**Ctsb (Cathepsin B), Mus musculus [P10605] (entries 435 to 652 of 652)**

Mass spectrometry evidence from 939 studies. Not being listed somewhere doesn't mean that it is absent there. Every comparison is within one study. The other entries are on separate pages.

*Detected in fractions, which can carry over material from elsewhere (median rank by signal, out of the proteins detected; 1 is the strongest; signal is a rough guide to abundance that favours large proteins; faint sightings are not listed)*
• brain, membranes [no. 840 of 3200 (3 studies, 210 to 1300)]
• spinal cord, insoluble fraction [no. 930 of 3800 (1 study)]
• brain, nucleus [no. 860 of 3100 (1 study)]
• striatum, synaptosomes [no. 1400 of 7800 (1 study)]
• cortical neuron neurites, neurites [no. 1100 of 4500 (1 study)]
• E0771 LM2 cells, plasma membrane [no. 960 of 3300 (1 study)]
• lung, extracellular vesicles [no. 1000 of 3600 (1 study)]
• GT1-7 cells, mitochondria [no. 1000 of 3400 (1 study)]
• brain, synaptoneurosomes [no. 1200 of 4300 (1 study)]
• cerebral cortex, synaptoneurosomes [no. 1800 of 8600 (1 study)]

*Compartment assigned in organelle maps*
• lysosome [kidney, liver, tibialis anterior muscle, E14TG2a cells]

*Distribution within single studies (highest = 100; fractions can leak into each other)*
• podocytes 100, mesangial cells 47, glomerular endothelial cells 45
• spleen 100, skeletal muscle 56, cerebellum 36, telencephalon 33, down to lung 23
• liver 100, kidney 65, brain 52
• lung 100, spleen 44, kidney 24, thymus 13
• cultured microglia 100, BV-2 cells 13, microglia 12
• liver 100, kidney 74, brain 50
• gonadal adipose tissue 100, spleen 98, subcutaneous white adipose tissue 90, bone marrow 75, down to lung 16
• dorsal root ganglion 100, sciatic nerve 31, dorsal spinal cord 24, paw skin 15
• fractions of neural stem cells: whole 100, cytosol 85, nucleus 47
• fractions of 4T1 cells: motile vesicles 100, blebbisomes 43, 2800 g pellet 20, small extracellular vesicles 10, down to large extracellular vesicles 8

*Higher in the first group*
• low-quality vs standard-quality feeder layer, medium at 16 h [conditioned medium of lethally irradiated mouse 3T3-J2 fibroblast feeder cells]: 1.7x (n=3)
• obese vs lean mice, ultracentrifugation-isolated AdEVs [adipocyte-derived extracellular vesicles from epididymal white adipose tissue of male C57BL/6J mice, isolated by ultracentrifugation]: 1.8x (n=4)
• obese vs lean mice, SEC-isolated AdEVs [adipocyte-derived extracellular vesicles from epididymal white adipose tissue of male C57BL/6J mice, isolated by size-exclusion chromatography]: 2.6x (n=4)
• high-fat diet vs normal chow diet [aorta arch of adult male Ldlr-/- mice]: 5.8x (n=5)
• angiotensin II infusion vs saline [aorta segments of adult male Apoe-/- mice]: 3.3x (n=48)
• angiotensin II infusion vs saline [aorta segments of adult male Ldlr-/- mice]: 1.8x (n=48)
• high-fat diet vs regular chow diet, 3 months [aorta of Ldlr-deficient mice]: 3.6x (n=4)
• high-fat diet vs regular chow diet, 6 months [aorta of Ldlr-deficient mice]: 7.4x (n=4)
• activated vs naive [primary B cells from mouse lymph nodes]: 1.6x (n=3)
• anti-CD40 + IL-4 (40 h) vs naive [B cells purified from lymph nodes of adult C57BL/6 mice]: 1.7x (n=3)
• anti-IgM (40 h) vs naive [B cells purified from lymph nodes of adult C57BL/6 mice]: 3.7x (n=3)
• anti-IgM + anti-CD40 (40 h) vs naive [B cells purified from lymph nodes of adult C57BL/6 mice]: 2.6x (n=3)
• anti-IgM + anti-CD40 + IL-4 (40 h) vs naive [B cells purified from lymph nodes of adult C57BL/6 mice]: 2.6x (n=3)
• anti-IgM + IL-4 (40 h) vs naive [B cells purified from lymph nodes of adult C57BL/6 mice]: 3x (n=3)
• blastocyst vs full-grown oocyte [blastocysts from C57BL/6J female x PWK/PhJ male mice, cultured in vitro from 8-cell embryos vs full-grown oocytes of C57BL/6J female mice]: 4.5x (n=2)
• FOXO inhibitor vs none, both under mTOR inhibitor for 5 days [single pre-implantation mouse embryos]: 1.7x (n=4)
• 5 days after Trypanosoma brucei brucei infection vs before infection, in haptoglobin-knockout mice [blood plasma of haptoglobin-knockout mice]: 2.1x (n=4)
• 12 days after Trypanosoma brucei brucei infection vs before infection, in haptoglobin-knockout mice [blood plasma of haptoglobin-knockout mice]: 1.5x (n=3)
• Compound 27 Elovl1 inhibitor (5 days) vs vehicle [cytoplasmic fraction of bone marrow cells from INR leukemic mice co-cultured with bone marrow endothelial cells]: 2.4x (n=3)
• Lamp2a knockout vs wild type [cortex and hippocampus of mouse brain]: 1.7x (n=3)
• 4 weeks vs 1 week of age [brain of C57BL/6J mice]: 1.7x (n=9)
• Zbed6 knockout vs wild type [C2C12 mouse myoblast cells]: 1.8x
• insulin (10 nM, 6 h) vs untreated [conditioned serum-free medium of differentiated C2C12 myotubes]: 3.2x (n=5)
• APPPS1 transgenic vs non-transgenic [cerebrospinal fluid of old mice]: 2.7x (n=8)
• A30P alpha-synuclein transgenic vs wild type, at 18 months of age [cerebrospinal fluid of mice]: 4.2x (n=6)
• 18 months vs 3 months of age, A30P transgenic [cerebrospinal fluid of mice]: 5.8x (n=6)
• 5xFAD (isotype IgG) vs wild type (PBS) [cerebrospinal fluid of adult female mice]: 6.8x (n=5)
• pexidartinib (PLX3397) microglia depletion vs untreated control [cerebrospinal fluid of 3-month-old C57BL/6J mice]: 2x (n=9)
• DSS-induced colitis vs healthy control [colon of adult C57BL/6 mice]: 2.3x (n=2)
• DSS colitis day 10 vs healthy [decellularized extracellular matrix of colon from mice]: 2.1x (n=5)
• DSS colitis day 38 vs healthy [decellularized extracellular matrix of colon from mice]: 4.1x (n=5)
• DSS colitis day 80 vs healthy [decellularized extracellular matrix of colon from mice]: 4x (n=5)
• lysolecithin lesion at 7 dpi vs no injection [corpus callosum of mice]: 3.8x (n=4)
• lysolecithin lesion at 14 dpi vs no injection [corpus callosum of mice]: 2.7x (n=5)
• treated vs untreated [distal colon of mice]: 2.4x (n=8)
• CYLD-deficient vs wild-type, day 3 of reprogramming [mouse embryonic fibroblasts and early iPSC colonies during reprogramming with Yamanaka factors]: 1.9x (n=3)
• LB100 vs control shRNA without drug, both after 3 h telomere uncapping at 37 °C [TRF2ts Trf2-/-;p53-/- mouse embryonic fibroblasts]: 1.5x (n=3)
• Dmxl1 and Dmxl2 double knockout vs control sgRNA [conditioned Opti-MEM medium (secretome) of doxycycline-induced Cas9 mouse embryonic fibroblasts]: 8.2x (n=5)
• 8 weeks high-fat diet vs 8 weeks regular chow [epididymal visceral white adipose tissue of mice]: 2.6x (n=5)
• 4 weeks high-fat diet then 4 weeks chow vs 8 weeks regular chow [epididymal visceral white adipose tissue of mice]: 3.4x (n=5)
• Elp3 knockout vs control, both with 50 nM rapamycin [mouse EPP2 pancreatic cancer cells with doxycycline-induced Cas9]: 1.5x (n=5)
• 50 nM rapamycin (40 h) vs DMSO in Elp3 knockout cells [mouse EPP2 pancreatic cancer cells with doxycycline-induced Cas9]: 1.5x (n=5)
• high-fat diet vs control diet [faeces of mice]: 2.3x (n=9)
• RDEB vs wild type, 3-4 weeks old [forepaws of mice]: 2.1x (n=3)
• heterozygous Chchd10 mutant knock-in vs wild type [heart tissue of mice]: 1.3x (n=4)
• 6-AN/Cys@ZIF-8 (24 h) vs untreated [mouse Hepa1-6 hepatoma cells]: 2x (n=4)
• day 4 neutrophils vs day 0 progenitors, control cells [neutrophils differentiated from mouse Hoxb8 cells for 4 days vs mouse Hoxb8 cell-derived progenitors, before differentiation]: 4.4x (n=3)
• AEP knockout vs wild type [kidney lysosomal fractions of mice]: 2.4x (n=3)
• unilateral ureteral obstruction vs sham operation [kidney of adult mice]: 1.8x (n=5)
• K6W-Ub transgenic vs wild type, at postnatal day 1 [whole lenses of postnatal day 1 C57BL/6J mice]: 1.5x (n=3)
• Slc6a6 (TauT) knockout vs wild type [Lin-negative leukemia stem cells sorted from spleens of leukemic mice]: 1.9x (n=5)
• Fbxl4 knockout vs wild type [liver of 1-year-old mice]: 1.5x (n=3)
• CCl4 vs olive oil control [liver of male C57BL/6 mice]: 1.3x (n=3)
• NRF1 knockout vs control [liver of adult C57BL/6 mice]: 1.7x (n=12)
• hepatocyte Tsc1 knockout with RagA GTP vs wild type [livers of adult female mice after 24 h fasting]: 1.3x (n=4)
• high-fat diet with ethanol in drinking water vs untreated [peptidisc membrane protein library from liver of mice]: quantified only in Liver HFD+ethanol (n=3)
• high-fat diet vs regular chow diet, 6 months [liver of Ldlr-deficient mice]: 2.1x (n=6)
• HCC recurrence vs no recurrence [distant normal liver tissue of mice with hepatocellular carcinoma]: 2.2x (n=7)
• Nedd4-2 conditional knockout vs control, both on vehicle food [lungs of adult mice with doxycycline-inducible Nedd4-2 deletion in lung epithelial cells and littermate controls]: 2.3x (n=8)
• LPS plus insulin vs saline control [lung of adult male C57BL/6 mice]: 1.5x (n=3)
• bleomycin-induced fibrosis at day 28 vs healthy day 0 [lung tissue of mice]: 2.1x (n=4)
• bleomycin vs saline, in Vcan heterozygous mice [lung tissue of mice]: 3x (n=3)
• bleomycin (21 days) vs PBS, in wild type [lung of adult C57BL/6J mice]: 1.7x (n=3)
• IgE and IL-33 vs untreated [cultured primary mouse mast cells]: 1.5x (n=4)
• IL-4 and IL-33 vs untreated [cultured primary mouse mast cells]: 1.6x (n=4)
• IgE, IL-4 and IL-33 vs untreated [cultured primary mouse mast cells]: 1.6x (n=4)
• day 21 vs day 7 of osteogenic differentiation [matrix vesicles isolated from extracellular matrix of MC3T3-E1 mouse osteoblast cultures]: 1.3x (n=3)
• osmotic stress (sucrose 450 mosm/L, 24 h) vs control medium, both mock transfected [mouse embryonic fibroblast (MEF) cells]: 1.6x (n=5)
• osmotic stress (sucrose 450 mosm/L, 24 h) vs control medium, both Bpgm knockdown [mouse embryonic fibroblast (MEF) cells]: 1.8x (n=5)
• CpG vs mock [MutuDC dendritic cell line from mouse]: 2.1x (n=3)
• bafilomycin A1 vs mock [MutuDC dendritic cell line from mouse]: 2.7x (n=3)
• Erk1 R84H vs wild-type Erk1, day 1 [NIH3T3 mouse fibroblast stable clones expressing human Erk1]: 2x (n=3)
• Erk1 R84H vs wild-type Erk1, day 3 [NIH3T3 mouse fibroblast stable clones expressing human Erk1]: 1.8x (n=3)
• cerulein-induced acute pancreatitis vs sham [pancreas of mice]: 1.9x (n=6)
• hormone pellet (8 weeks) vs untreated [prostate tissue of mice]: 2.5x (n=7)
• treated vs untreated [proximal colon of mice]: 1.9x (n=8)
• Mfn2 knockout vs control, at 8 weeks [YFP-high sorted Purkinje neurons of mice]: 2.2x (n=3)
• IFN-γ activation vs resting [phagosomes isolated from RAW264.7 mouse macrophages]: 2.2x (n=3)
• Mycobacterium abscessus infection vs uninfected [microvesicles isolated from culture medium of mouse RAW 264.7 macrophages]: 2.1x (n=3)
• rd10 retinal degeneration vs wild type [retinas of young adult C57BL/6J mice raised in the dark until P28 then in cyclic light]: 2x (n=6)
• Pkp2 conditional knockout vs control [right ventricle of mice]: 1.5x (n=5)
• round spermatids vs late diplotene spermatocytes [sorted male germ cells from mouse testis]: 3.8x (n=3)
• spared nerve injury vs sham surgery, 7 days after [sciatic nerve of 4-week-old female mice]: 1.9x (n=6)
• spared nerve injury vs sham surgery, 7 days after [sciatic nerve of 4-week-old male mice]: 1.5x (n=6)
• spared nerve injury vs sham surgery, 14 days after [sciatic nerve of 4-week-old male mice]: 1.7x (n=6)
• activated (CD11a-positive) vs control (CD11a-negative) CD4+ T cells, in wild-type mice [flow-sorted splenic CD4+ T cells from Plasmodium chabaudi-infected mice at day 6 of infection]: 2.7x (n=3)
• activated (CD11a-positive) vs control (CD11a-negative) CD4+ T cells, in P2rx7 knockout mice [flow-sorted splenic CD4+ T cells from Plasmodium chabaudi-infected mice at day 6 of infection]: 2.5x (n=3)
• smooth muscle-specific LRP1 knockout vs wild type [superior mesenteric artery of 14-week-old mice]: 1.9x (n=4)
• female vs male, in young mice [tear fluid of C57BL/6 mice]: 1.6x (n=9)
• female vs male, in aged mice [tear fluid of C57BL/6 mice]: 3.9x (n=9)
• human aromatase overexpression (AROM+) vs wild type [testis of 11-month-old male mice]: 12x (n=3)
• Mov10l1 conditional knockout vs littermate control [testes of adult mice]: 2.1x (n=5)
• NHWD870 (4 mg/kg, 3 weeks) vs untreated [testis of six-week-old male C57 mice]: 1.5x (n=3)
• proximal tubule megalin deletion vs Cre-negative control, before cardiac arrest and CPR [24 h urine collections from adult LRP2(fl/fl);apoE-Cre mice]: 3x (n=2)
• 2 weeks of hormone pellet vs before treatment [urine of mice]: 4.7x (n=8)
• 4 weeks of hormone pellet vs before treatment [urine of mice]: 22x (n=8)
• 8 weeks of hormone pellet vs before treatment [urine of mice]: 8.6x (n=8)
• high-fat diet vs control diet [visceral white adipose tissue of adult male C57BL/6 mice]: 1.9x (n=6)

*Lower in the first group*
• trametinib plus nintedanib (3 days) vs untreated [secreted proteins in concentrated culture supernatant of mouse 9091 pancreatic cancer cells]: 4.5x (n=3)
• trametinib plus nintedanib (7 days) vs untreated [secreted proteins in concentrated culture supernatant of mouse 9091 pancreatic cancer cells]: 3.8x (n=3)
• day 17 vs day 15 [amniotic fluid of mouse fetuses]: 1.8x (n=3)
• MYCi361 vs untreated, both activated [primary B cells from mouse lymph nodes]: 1.9x (n=3)
• PGN4.9 nanoadjuvant vs no nanoadjuvant, in IL-4-polarised macrophages [bone marrow-derived macrophages from C57BL/6 mice differentiated in culture with M-CSF]: 1.6x (n=3)
• 1 µM angiotensin II vs control [small extracellular vesicles from mouse brain endothelial cells]: 1.9x (n=3)
• LPS (48 h) vs unchallenged, mannose receptor knockout mice [bronchoalveolar lavage fluid of mice]: 1.5x
• cold (6 °C) for 24 h vs thermoneutrality (30 °C) [crude mitochondrial fraction from brown adipose tissue of adult mice]: 1.7x (n=3)
• cold (6 °C) for 3 days vs thermoneutrality (30 °C) [crude mitochondrial fraction from brown adipose tissue of adult mice]: 1.8x (n=3)
• cold (6 °C) for 7 days vs thermoneutrality (30 °C) [crude mitochondrial fraction from brown adipose tissue of adult mice]: 1.7x (n=3)
• high-fat diet vs normal chow diet [interscapular brown adipose tissue of mice]: 1.4x (n=4)
• Emc3 knockout vs floxed control [brown adipose tissue of mice]: 1.6x (n=3)
• CD3/CD28 activation for 24 h vs non-stimulated, empty vector [primary CD4+ T cells from mice transduced with an empty vector]: 2.3x (n=4)
• CD3/CD28 activation for 48 h vs non-stimulated, empty vector [primary CD4+ T cells from mice transduced with an empty vector]: 2.4x (n=4)
• CD3/CD28 stimulation for 48 h vs not stimulated, Foxk1 knockout [CD8+ T cells from wild-type mice]: 2.8x (n=4)
• C. rodentium-attached vs non-attached cells, CRM12 infection at 6 dpi [EpCAM+ colonic epithelial cells sorted from distal colon of C57BL/6 mice]: 1.4x (n=3)
• EGF + bFGF vs bFGF alone (10-day culture) [astrocytes cultured from postnatal cerebral cortex of C57BL/6J mice]: 1.8x (n=4)
• Adam15 knockout vs wild type [serum-free conditioned medium of mouse CT26 colon carcinoma cells]: 1.9x (n=3)
• TCR restimulation (4 h) vs unstimulated [cytotoxic CD8+ T cells (CTL) generated in culture from P14 TCR-transgenic mouse lymphocytes]: 2.7x (n=3)
• day 3 vs day 0 of reprogramming, CYLD-deficient [mouse embryonic fibroblasts and early iPSC colonies during reprogramming with Yamanaka factors]: 1.6x (n=3)
• 24 h of epiblast-like cell induction vs untreated [mouse embryonic stem cells (E14TG2a) differentiated towards epiblast-like cells]: 1.7x (n=4)
• 48 h of epiblast-like cell induction vs untreated [mouse embryonic stem cells (E14TG2a) differentiated towards epiblast-like cells]: 3.2x (n=4)
• 72 h of epiblast-like cell induction vs untreated [mouse embryonic stem cells (E14TG2a) differentiated towards epiblast-like cells]: 3.6x (n=4)
• serum/LIF steady state vs 2iL ground state [mouse E14Tg2a embryonic stem cells]: 2.5x (n=3)
• epiblast-like stem cells (72 h) vs 2iL ground state [mouse E14Tg2a embryonic stem cells]: 2.9x (n=3)
• 2iL to serum/LIF for 1 day vs 2iL [mouse E14Tg2a embryonic stem cells]: 2x (n=3)
• 2iL to serum/LIF for 3 days vs 2iL [mouse E14Tg2a embryonic stem cells]: 2.7x (n=3)
• 2iL to serum/LIF for 7 days vs 2iL [mouse E14Tg2a embryonic stem cells]: 2.3x (n=3)
• epiblast-like cells (48 h differentiation) vs naive embryonic stem cells, both wild type [epiblast-like cells differentiated for 48 h from mouse J1 embryonic stem cells vs naive mouse J1 embryonic stem cells cultured in 2i/LIF]: 3x (n=3)
• 2'-fucosyllactose supplementation vs none, both on a high-fat diet [faeces of mice]: 2.8x (n=9)
• Becn1 knockout vs wild type, E14.5 [sorted Lin-Sca1+c-Kit+ hematopoietic stem and progenitor cells from E14.5 fetal liver of mice]: 6.7x (n=4)
• Becn1 knockout vs wild type, E16.5 [sorted Lin-Sca1+c-Kit+ hematopoietic stem and progenitor cells from E16.5 fetal liver of mice]: 7.4x (n=3)
• medium from Atg7 knockout adipocytes vs medium from wild type adipocytes, both on high-fat diet [medium conditioned for 24 h by gonadal white adipose tissue adipocytes from high-fat-diet-fed mice]: 1.9x (n=4)
• LPS (6 h) vs untreated, in MARCKS knockout cells [immortalized mouse macrophages with CRISPR MARCKS knockout]: 1.7x (n=3)
• LPS (24 h) vs untreated, in MARCKS knockout cells [immortalized mouse macrophages with CRISPR MARCKS knockout]: 1.5x (n=3)
• Coxiella burnetii infection vs uninfected [extracellular vesicles from J774 mouse macrophage cultures]: 1.7x
• Slc33a1 knockout with empty vector vs Slc33a1 cDNA add-back [Slc33a1 knockout KPK mouse lung cancer cells]: 1.5x (n=3)
• postnatal day 30 vs postnatal day 1, wild type [whole lenses of postnatal day 30 C57BL/6J mice vs whole lenses of postnatal day 1 C57BL/6J mice]: 1.6x (n=3)
• DEN-induced tumor vs saline-treated liver [mitochondria isolated from liver of adult C3H/HeJ mice]: 2.8x (n=8)
• high-fat diet vs normal chow diet [liver of adult male C57BL/6J mice]: 1.6x (n=2)
• pirfenidone vs vehicle in Nedd4-2 conditional knockout mice [lungs of adult mice with doxycycline-inducible Nedd4-2 deletion in lung epithelial cells and littermate controls]: 2.1x (n=8)
• 4F mini-oocytes (day 21) vs in vivo fully grown oocytes [oocyte-like cells (mini-oocytes) induced in culture from mouse embryonic stem cells vs fully grown oocytes collected from ovaries of mice]: 2.5x (n=3)
• bafilomycin A1 added to SBI-0206569 and SAR405 vs SBI-0206569 and SAR405 alone [mixed forebrain cultures from mouse]: 2x (n=5)
• monocytic MDSC vs TAM [purified monocytic myeloid-derived suppressor cells differentiated ex vivo from bone marrow of C57BL/6 mice vs ex vivo differentiated bone marrow-derived myeloid cells of C57BL/6 mice cultured in B16F0-MCSF conditioned medium]: 7.7x (n=3)
• cycloheximide vs control [mouse NIH/3T3 fibroblasts]: 1.5x (n=4)
• BB94 vs DMSO [conditioned medium of cultured pancreatic cancer cells derived from KPCP mouse tumors]: 2.1x (n=3)
• RANKL vs no RANKL, both with M-CSF and arginine [preosteoclasts derived from mouse bone marrow cells cultured with M-CSF]: 1.5x (n=4)
• 24 h 2D culture of primary hepatocytes vs whole liver [primary hepatocytes isolated from liver of adult male C57BL/6NTac mice and 2D-cultured vs liver of adult male C57BL/6NTac mice]: 1.7x (n=8)
• heat stress vs control [mouse RAW264.7 macrophage cells]: 1.8x (n=3)
• repeated LPS stimulation (LPS-tolerant) vs single LPS stimulation [serum-free culture medium (secretome) of mouse RAW264.7 macrophages]: 2.5x (n=4)
• Ube2h conditional knockout (Vav1-Cre) vs wild type [sorted blood reticulocytes of mice]: 1.5x (n=3)
• Maea conditional knockout (Vav1-Cre) vs wild type [sorted blood reticulocytes of mice]: 1.4x (n=2)
• zygotene vs leptotene spermatocytes [sorted male germ cells from mouse testis]: 1.6x (n=3)

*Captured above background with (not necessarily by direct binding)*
• doxycycline-induced V2 complementation vs no doxycycline [BiCAP GFP-trap pull-downs of FAM134B1-Venus fragment complexes from C2C12 myotubes]: 3x (n=4)
• FAM134B1/FAM134B2 complex pull-down vs uninduced control [BiCAP GFP-trap pull-downs of FAM134B1-Venus fragment complexes from C2C12 myotubes]: 2.3x (n=4)
• light irradiation (100 mA) vs no light [biotin-labeled proteins enriched from mouse cerebellum after in vivo photo-proximity labeling with GRID2 nanobody Nb381-DBF and labeling reagent 2]: quantified only in light 100 mA (n=2)
• light irradiation (50 mA) vs 0 mA [biotin-labeled proteins enriched from mouse cerebellum after in vivo photo-proximity labeling with GRID2 nanobody Nb381-DBF and labeling reagent 2]: quantified only in light 50 mA (n=2)
• ATG7(2) pull-down vs empty vector pull-down [anti-FLAG pull-downs from Atg7 knockout mouse embryonic fibroblasts]: 2.1x (n=3)
• LysoTag lysosome IP vs mock IP, wild-type VPS35 [anti-HA pull-downs from immortalized mouse embryonic fibroblasts]: 36x (n=6)
• LysoTag lysosome IP vs mock IP, VPS35 D620N [anti-HA pull-downs from immortalized mouse embryonic fibroblasts]: 43x (n=6)
• LysoTag lysosome IP vs mock IP [anti-HA pull-downs from homozygous VPS35 D620N knock-in mouse embryonic fibroblasts]: 20x (n=6)
• TMEM192-3xHA Lyso-IP vs TMEM192-2xFlag control IP [lysosomal immunoprecipitates from doxycycline-inducible Cas9 mouse embryonic fibroblasts expressing TMEM192 tags]: 5x (n=4)
• HRP-coated E. coli phagosome labeling vs unlabeled E. coli control [phagosome lumen proximity-labeling pull-downs from immortalized mouse bone marrow-derived macrophages]: 10x (n=3)
• LysoTag (L+) lysosome IP vs control (L-) IP [lysosome immunoprecipitates from liver of adult mice]: 110x (n=3)
• TMEM192-3xHA anti-HA LysoIP vs untagged background, cells without human APOE [anti-HA lysosome immunoprecipitates from mouse Neuro-2a neuroblastoma cells]: 21x (n=3)
• TMEM192-3xHA anti-HA LysoIP vs untagged background, cells expressing human APOE3 [anti-HA lysosome immunoprecipitates from mouse Neuro-2a neuroblastoma cells]: 28x (n=3)
• TMEM192-3xHA anti-HA LysoIP vs untagged background, cells expressing human APOE4 [anti-HA lysosome immunoprecipitates from mouse Neuro-2a neuroblastoma cells]: 38x (n=3)

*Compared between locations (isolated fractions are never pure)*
• MoVes vs small EVs [extracellular vesicles from mouse 4T1 breast cancer cells]: 11x higher (n=3)
• MoVes vs large EVs [extracellular vesicles from mouse 4T1 breast cancer cells]: 10x higher (n=3)
• pericentric heterochromatin vs whole nuclei, brain [Mus musculus brain]: quantified only in brain nuclei (n=3)
• brain capillary fraction vs whole brain lysate [Mus musculus]: 1.5x lower (n=4)
• isolated brain endothelial cells vs full brain tissue [Mus musculus]: 1.7x higher (n=4)
• cerebellum vs hippocampus, males [Mus musculus synaptic membranes]: 1.9x higher (n=4)
• GFP-positive interneurons vs GFP-negative cells, both from sham mice [Mus musculus]: 1.9x lower (n=6)
• GFP-positive interneurons vs GFP-negative cells, both sham [Mus musculus]: 1.9x lower (n=6)
• dorsal spinal cord vs dorsal root ganglia [Mus musculus]: 4.1x lower (n=6)
• RFP-positive vs reporter-negative cells [FACS-sorted cells from mouse embryonic stem cell-derived gastruloids]: 1.7x higher (n=3)
• heart vs skeletal muscle [Mus musculus]: 1.8x lower (n=4)
• kidney vs brain [Mus musculus]: 1.5x higher (n=2)
• kidney vs liver, ZT10 [Mus musculus nuclear extract]: 2.9x lower (n=3)
• abscess vs cortex, 4 days post infection [Mus musculus]: quantified only in Abscess 4 dpi (n=3)
• Lgr5-high cells vs Lgr5-low cells [Mus musculus]: 1.9x higher (n=12)
• liver vs brain [Mus musculus]: 1.9x higher (n=2)
• pericentric heterochromatin vs whole nuclei, liver [Mus musculus liver]: 22x lower (n=3)
• liver vs brain [Mus musculus]: 2x higher (n=2)
• lung vs kidney [Mus musculus]: 3.5x higher (n=3)
• lung vs liver [Mus musculus membranes]: 2.6x lower (n=3)
• lung vs liver, ZT7 [Mus musculus nuclear extract]: 2.4x lower (n=3)
• lung vs liver, ZT10 [Mus musculus nuclear extract]: 4.5x lower (n=3)
• nucleus vs whole cell input [mouse neural stem cells]: 2x lower (n=4)
• sorted mast cells vs total peritoneal exudate cells [Mus musculus]: 2.9x lower (n=6)
• pDC vs cDC1 [Mus musculus]: 1.8x higher (n=4)
• pDC vs cDC2 [Mus musculus]: 2x higher (n=4)
• podocytes vs endothelial cells [Mus musculus]: 2.2x higher (n=5)
• outer nuclear layer vs photoreceptor segments, in control mice [Mus musculus]: 2.2x higher (n=6)
• exosomes vs parental cell lysate [Mus musculus T-cell blasts]: 3.7x lower (n=3)
• thymus vs spleen [Mus musculus]: 3.9x lower (n=3)

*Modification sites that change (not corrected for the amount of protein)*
• S216 phosphorylation (P10605): 450 mOsm/l medium vs 350 mOsm/l control, both at 37 °C [quiescent primary lung fibroblasts from mice, grown to confluence in culture]: 2.1x lower (n=2)
• S216 phosphorylation (P10605): 32 °C vs 37 °C, both in 350 mOsm/l medium [quiescent primary lung fibroblasts from mice, grown to confluence in culture]: 2.1x lower (n=2)